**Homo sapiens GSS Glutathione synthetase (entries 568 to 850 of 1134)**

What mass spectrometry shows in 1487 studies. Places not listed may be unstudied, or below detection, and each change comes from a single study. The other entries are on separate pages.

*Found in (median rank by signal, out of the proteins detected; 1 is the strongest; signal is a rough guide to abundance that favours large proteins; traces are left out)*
mature monocyte-derived dendritic cells (Homo sapiens with human herpesvirus 1) — rank 1100 of 3800 (1 study)
MCF10A cells — rank 1200 of 4500 (10 studies, middle half 1100 to 1300)
monocyte-derived mature dendritic cells (Homo sapiens with Human alphaherpesvirus 2) — rank 1100 of 3900 (1 study)
astrocytes (Homo sapiens with Severe acute respiratory syndrome coronavirus 2) — rank 1300 of 5600 (1 study)
HMEC-1 cells — rank 1000 of 3300 (1 study)
PNT1A cells — rank 1300 of 5300 (1 study)
adrenal medulla — rank 880 of 2400 (1 study)
T24 cells — rank 980 of 3000 (3 studies, 650 to 1400)
mature monocyte-derived dendritic cells — rank 1100 of 3800 (1 study)
HSB-2 cells — rank 1000 of 3300 (1 study)
glioblastoma — rank 1100 of 3400 (8 studies, middle half 740 to 1200)
SUP-T1 cells — rank 930 of 2700 (2 studies, 700 to 1200)
HEK293 cells — rank 1400 of 5900 (49 studies, middle half 1100 to 1900)
CD8+ CAR-T cells — rank 1400 of 6400 (1 study)
proximal colon — rank 710 of 1600 (1 study)
mature scar — rank 680 of 1400 (1 study)
iPSC-derived neurons — rank 1500 of 6900 (5 studies, 1100 to 2000)
PLB-985 cells — rank 1400 of 5900 (1 study)
WPMY-1 cells — rank 1000 of 3100 (1 study)
subplate — rank 520 of 830 (1 study)
JJN-3 cells — rank 1700 of 8400 (1 study)
HFFF2 cells (Homo sapiens with Human betaherpesvirus 5) — rank 1500 of 6800 (1 study)
sputum — rank 930 of 2600 (1 study)
monocyte-derived mature dendritic cells — rank 1100 of 3900 (1 study)
SK-HEP-1 cells — rank 1100 of 3600 (1 study)
meninges — rank 970 of 2800 (2 studies, 820 to 1100)
HGEK-16 gingival keratinocytes (Homo sapiens with Aggregatibacter actinomycetemcomitans) — rank 1100 of 3300 (1 study)
dermis — rank 920 of 2500 (2 studies, 570 to 1300)
esophageal epithelium — rank 920 of 2500 (1 study)
MDA-MB-436 cells — rank 750 of 1600 (1 study)
C1R cells — rank 880 of 2200 (1 study)
distal colon — rank 730 of 1600 (1 study)
olfactory bulb — rank 1000 of 3000 (2 studies, 640 to 1400)
MUTZ-3 cells — rank 1200 of 4200 (1 study)
bronchial epithelial cells — rank 1100 of 3700 (3 studies, 730 to 1100)
HFFF-TERT fibroblasts (Homo sapiens with Vaccinia virus) — rank 1600 of 6900 (2 studies, 1300 to 1800)
HFFF-TERT fibroblasts (Homo sapiens with human cytomegalovirus) — rank 1400 of 5800 (1 study)
pancreas — rank 1300 of 4500 (5 studies, 240 to 1800)
left atrial appendage — rank 870 of 2200 (1 study)
thymus — rank 1000 of 3100 (1 study)
intrahepatic cholangiocarcinoma cell lines — rank 960 of 2700 (1 study)
HMy2.C1R cells — rank 1700 of 7700 (1 study)
meningioma — rank 870 of 2100 (1 study)
heart left ventricle — rank 1200 of 4300 (4 studies, 460 to 1800)
GAMG cells — rank 1600 of 7000 (2 studies, 750 to 2400)
organotypic epidermis — rank 1500 of 6700 (1 study)
carotid atherosclerotic plaque — rank 1300 of 4400 (1 study)
lymphoblastoid cells — rank 1100 of 3600 (2 studies, 980 to 1300)
follicular fluid — rank 590 of 980 (1 study)
B cells — rank 1300 of 4900 (2 studies, 570 to 2100)
HPB-ALL cells — rank 1100 of 3200 (1 study)
cultured adipocytes — rank 1500 of 6000 (1 study)
HT-1080 cells — rank 1400 of 5000 (5 studies, 600 to 1800)
HEL cells — rank 1400 of 5500 (1 study)
exocrine pancreas — rank 1500 of 5800 (2 studies, 1100 to 1900)
fibroblastic foci — rank 860 of 2000 (2 studies, 710 to 1000)
hESC-derived organoids — rank 1600 of 7200 (1 study)
786-O cells — rank 900 of 2200 (1 study)
KG-1 cells — rank 1500 of 6000 (1 study)
iPSC-derived endothelial cells — rank 1600 of 6700 (1 study)
small intestine epithelium — rank 580 of 890 (1 study)
T cells — rank 1200 of 3700 (7 studies, 740 to 2200)
aqueous humor — rank 750 of 1500 (2 studies, 730 to 780)
HLE-B3 cells — rank 1300 of 4600 (1 study)
endothelial colony forming cells — rank 1800 of 8300 (1 study)
HGEK-16 gingival keratinocytes (Homo sapiens with Aggregatibacter aphrophilus) — rank 1100 of 3300 (1 study)
naive T cells — rank 1400 of 5400 (1 study)
triple-negative breast cancer cells — rank 930 of 2300 (1 study)
THP-1 cells (Homo sapiens with Semliki Forest virus) — rank 1400 of 4900 (1 study)
MDA-MB-435 cells — rank 880 of 2000 (1 study)
surgical drain fluid — rank 810 of 1700 (1 study)
HSC-6 cells — rank 1100 of 3200 (1 study)
bone marrow — rank 1200 of 3800 (2 studies, 610 to 1800)
neural progenitor cells — rank 1600 of 6500 (4 studies, 840 to 2100)
terminal ileum — rank 770 of 1500 (1 study)
trigeminal ganglion — rank 950 of 2300 (1 study)
U937 cells — rank 1500 of 5400 (6 studies, 970 to 1700)
motor cortex — rank 1100 of 3000 (1 study)
VM-Cub-1 cells — rank 980 of 2400 (1 study)
glioblastoma tumor — rank 1100 of 3100 (1 study)
C-28/I2 cells — rank 1200 of 3800 (1 study)
Hs 578T cells — rank 1500 of 5800 (1 study)
CaOV3 cells — rank 1400 of 5000 (1 study)
colon submucosa/wall — rank 1100 of 3000 (1 study)
OCI-AML3 cells — rank 1300 of 4300 (3 studies, 920 to 1900)
JSQ-3 cells — rank 1200 of 3300 (1 study)
cortical neurons — rank 940 of 2200 (1 study)
urinary bladder — rank 1400 of 4600 (1 study)
cerebrospinal fluid — rank 700 of 1200 (7 studies, 560 to 1000)
Purkinje cells — rank 1200 of 3400 (1 study)
kidney organoids — rank 1300 of 3800 (2 studies, 1200 to 1300)
thyroid — rank 900 of 1900 (3 studies, 810 to 1300)
aortic valve — rank 1300 of 3800 (1 study)
lung airway cells — rank 790 of 1500 (1 study)
double-positive cells — rank 1600 of 5800 (1 study)
peripheral blood AML blasts — rank 1500 of 5500 (1 study)
gingiva — rank 780 of 1400 (1 study)
lung adenocarcinoma cells — rank 1500 of 5600 (3 studies, 600 to 1700)
bone marrow plasma cells — rank 1400 of 4900 (2 studies, 1100 to 1700)
iPSC-derived midbrain dopaminergic neurons — rank 1700 of 6800 (2 studies, 1200 to 2200)
HepaRG cells — rank 980 of 2300 (2 studies, 610 to 1400)
peripheral blood leukemia cells — rank 1500 of 5600 (3 studies, 1400 to 1600)
bone marrow mesenchymal progenitor cells — rank 1200 of 3500 (1 study)
UMRC-2 cells — rank 1000 of 2400 (1 study)
RPE1 cells — rank 1100 of 3000 (5 studies, 680 to 1800)
duodenum — rank 800 of 1500 (1 study)
143B cells — rank 1400 of 4500 (1 study)
hepatic progenitor cells — rank 1200 of 3400 (1 study)
astrocytes (Homo sapiens with Human immunodeficiency virus 1 with Severe acute respiratory syndrome coronavirus 2) — rank 1600 of 5600 (1 study)
cardiac organoids — rank 1500 of 5200 (2 studies, 1400 to 1600)
U1 cells (Homo sapiens with Human immunodeficiency virus 1) — rank 1700 of 6400 (1 study)
SUM159PT cells — rank 1600 of 5600 (5 studies, 1200 to 1900)
lung microvascular endothelial cells — rank 1400 of 4600 (1 study)
BEAS-2B cells — rank 1500 of 5100 (2 studies, 940 to 2100)
high-grade glioma — rank 1200 of 3500 (2 studies, 990 to 1500)
NCI-H660 cells — rank 2000 of 9500 (1 study)
PC-3 and PC-3M cells — rank 1100 of 2600 (1 study)
pancreatic tumor epithelium — rank 1200 of 3200 (1 study)
SK-N-BE(2) cells — rank 1700 of 6600 (2 studies, 1100 to 2300)
alveolar type 2 epithelial cells — rank 1100 of 2600 (1 study)
circulating osteoprogenitor cells — rank 1100 of 2900 (1 study)
HEK293A cells — rank 1400 of 4400 (1 study)
memory T cells — rank 1600 of 5500 (1 study)
head and neck squamous cell carcinoma tumor — rank 2000 of 9200 (1 study)
neurons — rank 1600 of 5800 (1 study)
monocytes — rank 1200 of 2900 (4 studies, 910 to 1500)
AML cells — rank 1700 of 6000 (3 studies, 760 to 2200)
A375R cells — rank 1600 of 5600 (1 study)
exocrine pancreas parenchyma — rank 1100 of 2500 (1 study)
CD8+ T cells — rank 1000 of 2400 (4 studies, 620 to 1100)
ERα-CALUX cells — rank 1500 of 4700 (1 study)
SK-N-SH cells (Homo sapiens with Japanese encephalitis virus) — rank 1200 of 3200 (1 study)
hepatocyte spheroids — rank 1200 of 3200 (3 studies, 910 to 1400)
CD8+ T cell clones — rank 1200 of 2800 (1 study)
temporal cortex — rank 1500 of 4800 (2 studies, 930 to 2100)
HFFF-TERT fibroblasts (Homo sapiens with Human betaherpesvirus 5) — rank 1800 of 7000 (2 studies, 1200 to 2400)
MEG-01 cells — rank 1900 of 7300 (2 studies, 1700 to 2000)
adrenal gland — rank 1700 of 6300 (3 studies, 1500 to 1800)
HGEK-16 gingival keratinocytes — rank 1200 of 3100 (1 study)
MO3.13 cells — rank 980 of 2000 (3 studies, 510 to 1100)
infrarenal aorta — rank 1100 of 2300 (1 study)
embryonic stem cells — rank 1900 of 7100 (6 studies, 1200 to 3100)
pancreatic ductal adenocarcinoma cells — rank 840 of 1400 (1 study)
intermediate monocytes — rank 1400 of 4100 (1 study)
SK-N-SH cells (Homo sapiens with West Nile virus) — rank 1300 of 3200 (1 study)
H1688 cells — rank 1000 of 2200 (1 study)
brown adipocytes — rank 1200 of 3100 (1 study)
THP-1 cells (Homo sapiens with Mycobacterium marinum) — rank 1200 of 3100 (1 study)
urine — rank 1100 of 2200 (5 studies, 510 to 1500)
proximal tubular epithelial cells — rank 1800 of 6400 (1 study)
pancreatic tumor stroma — rank 980 of 1900 (1 study)
lymphoma cell lines — rank 2100 of 9100 (1 study)
subcutaneous adipose tissue — rank 1200 of 3100 (4 studies, 720 to 1900)
EBC-1 cells — rank 1600 of 5000 (2 studies, 1200 to 2000)
mesenchymal stem cells — rank 1900 of 6800 (3 studies, 830 to 3700)
olfactory mucosa — rank 1300 of 3300 (1 study)
iPSC-derived cardiomyocytes — rank 1800 of 6100 (6 studies, 640 to 2500)
spleen — rank 1300 of 3200 (1 study)
HFF-1 cells (Homo sapiens with Human betaherpesvirus 5) — rank 1600 of 5100 (1 study)
HCA2 fibroblasts — rank 1000 of 2000 (1 study)
cerebellum — rank 1400 of 3700 (5 studies, 1100 to 2300)
SK-N-SH cells — rank 1300 of 3300 (1 study)
induced pluripotent stem cells — rank 2000 of 7500 (16 studies, middle half 1700 to 2300)
sonicate fluid — rank 1000 of 1900 (2 studies, 530 to 1500)
H1975 cells — rank 1300 of 3000 (1 study)
cortical plate — rank 1200 of 2600 (1 study)
visceral adipose tissue — rank 1100 of 2300 (3 studies, 690 to 1300)
MFM223 and MDA-MB-231 cells — rank 1900 of 6900 (1 study)
meibomian gland carcinoma cells — rank 1400 of 3800 (1 study)
SK-OV-3 cells — rank 1600 of 4800 (3 studies, 1200 to 2100)
NT2-D1 cells — rank 1600 of 4800 (1 study)
hepatocyte-like cells — rank 1300 of 3300 (1 study)
interventricular septum — rank 1700 of 5400 (1 study)
NIH:OVCAR-3 cells — rank 1700 of 4900 (1 study)
oral squamous cell carcinoma — rank 1600 of 4600 (1 study)
parietal cortex — rank 1400 of 3700 (1 study)
1BR3-hTERT cells — rank 2000 of 7400 (1 study)
trophectoderm stem cells — rank 1300 of 3000 (1 study)
foreskin fibroblasts — rank 1300 of 3000 (3 studies, 760 to 1300)
AMO-1 cells — rank 1500 of 3900 (2 studies, 1400 to 1600)
THP-1 macrophages (Homo sapiens with Vaccinia virus) — rank 2000 of 7200 (1 study)
BeWo b30 cells — rank 1500 of 4000 (1 study)
Burkitt lymphoma tumor — rank 1700 of 4900 (1 study)
lung alveoli — rank 990 of 1700 (1 study)
occipital artery — rank 1600 of 4200 (1 study)
RERF-LC-KJ cells — rank 1400 of 3300 (1 study)
skeletal muscle — rank 1300 of 2800 (10 studies, middle half 1100 to 1500)
appendix — rank 1100 of 2000 (1 study)
PANC-1 and stellate cell co-culture — rank 1100 of 2200 (1 study)
A549 cells (Homo sapiens with Human adenovirus C serotype 5) — rank 1800 of 5600 (1 study)
temporal lobe — rank 1500 of 3800 (1 study)
temporal artery — rank 1600 of 4200 (1 study)
BPH1 cells — rank 980 of 1600 (1 study)
left ventricle myocardium — rank 1300 of 2700 (2 studies)
frontal lobe — rank 1400 of 3000 (1 study)
cytotrophoblast progenitor cells — rank 1300 of 2900 (1 study)
LN-18 cells — rank 1200 of 2300 (1 study)
paraganglioma — rank 1500 of 3500 (1 study)
T-REx-293 cells — rank 2100 of 7100 (2 studies, 1400 to 2800)
BE(2)-C cells — rank 1800 of 5400 (2 studies, 1700 to 2000)
NCI-H929 cells — rank 2300 of 8500 (1 study)
occipital cortex — rank 1600 of 3800 (1 study)
2102Ep cells — rank 1400 of 3200 (1 study)
H226 cells — rank 1400 of 3100 (1 study)
metastatic tumor — rank 1200 of 2100 (1 study)
SW1463 cells — rank 2400 of 8600 (1 study)
acute myeloid leukemia cells — rank 1700 of 4300 (1 study)
RC-K8 cells — rank 2300 of 7800 (1 study)
mitral valve — rank 1400 of 3000 (1 study)
BT12 cells — rank 1200 of 2400 (1 study)
monocytes (Homo sapiens with Zika virus) — rank 1400 of 2800 (1 study)
teratoma — rank 1500 of 3400 (1 study)
H4 cells — rank 1800 of 5100 (1 study)
hepatic stellate cells — rank 2100 of 6400 (1 study)
MelJuSo cells — rank 1800 of 5000 (2 studies, 1100 to 2600)
Huh7 cells (Homo sapiens with Zika virus) — rank 1100 of 1800 (1 study)
MEL202 R625G-DEG cells — rank 2300 of 7900 (1 study)
OMM2.3 cells — rank 1500 of 3300 (1 study)
right ventricle myocardium — rank 1400 of 2600 (1 study)
adipose-derived stem cells — rank 1500 of 3100 (1 study)
pluripotent stem cell-derived neurons — rank 1700 of 4100 (1 study)
liver sinusoidal endothelial cells — rank 2200 of 6800 (1 study)
gastric tumor tissue immune cells — rank 1100 of 1600 (1 study)
tumor-associated macrophages — rank 1800 of 4700 (2 studies, 1700 to 1900)
ventricular zone — rank 1400 of 2600 (1 study)
H292 cells — rank 1100 of 1700 (1 study)
BJ fibroblasts — rank 1300 of 2500 (1 study)
tonsil — rank 1600 of 3600 (2 studies, 1200 to 2000)
heart — rank 1800 of 4200 (3 studies, 1000 to 2300)
NUGC cells — rank 1300 of 2200 (1 study)
skeletal muscle fibers — rank 1200 of 2000 (6 studies, 760 to 2100)
carotid artery — rank 1300 of 2200 (1 study)
skeletal muscle myotubes — rank 1600 of 3400 (2 studies, 1300 to 2000)
amniotic fluid — rank 1200 of 1700 (2 studies)
epidermis of skin equivalent — rank 1700 of 3700 (1 study)
monocyte-derived dendritic cells — rank 1300 of 2100 (1 study)
umbilical cord blood — rank 1300 of 2200 (1 study)
KM12 cells — rank 2100 of 5500 (2 studies, 440 to 3800)
naive B cells — rank 1600 of 3300 (2 studies, 1000 to 2300)
SUIT-2.028 cells — rank 1200 of 1700 (1 study)
KMS-34 cells — rank 2000 of 4700 (1 study)
NCI-H292 cells — rank 1300 of 2000 (1 study)
1411H cells — rank 1400 of 2100 (1 study)
soleus muscle — rank 2000 of 4700 (2 studies, 1200 to 2900)
pluripotent stem cells — rank 2200 of 5600 (1 study)
myospheres — rank 1500 of 2500 (1 study)
fibroblasts (Homo sapiens with Human betaherpesvirus 5) — rank 2500 of 6900 (1 study)
HK-2 cells — rank 2100 of 4600 (2 studies, 1600 to 2700)
Huh7 xenograft tumor (Homo sapiens with Mus musculus) — rank 2100 of 4400 (1 study)
SK-N-BE(2)-C cells — rank 2200 of 4700 (1 study)
H1944 cells — rank 1600 of 2700 (1 study)
SF188 cells — rank 1700 of 2800 (1 study)
cardiac microtissue — rank 1800 of 3300 (1 study)
OV81.2 cells — rank 2700 of 7200 (1 study)
MKL-1 cells (Homo sapiens with Merkel cell polyomavirus) — rank 2000 of 3900 (1 study)
WM-266-4 cells — rank 1600 of 2500 (1 study)
Flp-In 293 cells — rank 2800 of 7700 (1 study)
iPS cells — rank 2200 of 4300 (3 studies, 1700 to 2400)
SK-N-BE(2) cells (Homo sapiens with Human alphaherpesvirus 3) — rank 2500 of 5600 (1 study)
CD34+ hematopoietic stem/progenitor cells — rank 2800 of 7000 (1 study)
ACH-3P cells — rank 1700 of 2600 (1 study)
metastatic pancreatic ductal adenocarcinoma tumor — rank 2800 of 7000 (1 study)
SK-MEL-239 cells — rank 2300 of 4700 (1 study)
LM3 cells — rank 2500 of 5300 (1 study)
naive pluripotent stem cells — rank 2300 of 4300 (1 study)
neuroblastoma cells — rank 2200 of 3800 (1 study)
JeKo-1 cells — rank 2700 of 5500 (1 study)
SEM cells — rank 3300 of 8100 (1 study)
iPSC-derived cardiomyocyte differentiation culture — rank 2400 of 4400 (1 study)
Flp-In T-REx 293 cells — rank 3400 of 8300 (1 study)
muscle-tendon tissue — rank 2000 of 3000 (1 study)
QH cells — rank 2200 of 3500 (1 study)
craniopharyngioma — rank 2300 of 3600 (1 study)
OVCAR-3 cells — rank 3500 of 8700 (2 studies, 2200 to 4900)
WaGa cells (Homo sapiens with Merkel cell polyomavirus) — rank 2400 of 4200 (1 study)
PeTa cells — rank 2300 of 3700 (1 study)
iPSC-derived podocytes — rank 2200 of 3400 (1 study)
CuFi-5 cells — rank 2300 of 3700 (1 study)
IMR-32 cells — rank 2200 of 3200 (1 study)
diffuse intrinsic pontine glioma cells — rank 2200 of 3300 (1 study)
iPSC-derived cardioids — rank 2700 of 4600 (1 study)
pheochromocytoma cells — rank 2500 of 3600 (1 study)
ChiPS4 cells — rank 2600 of 3900 (1 study)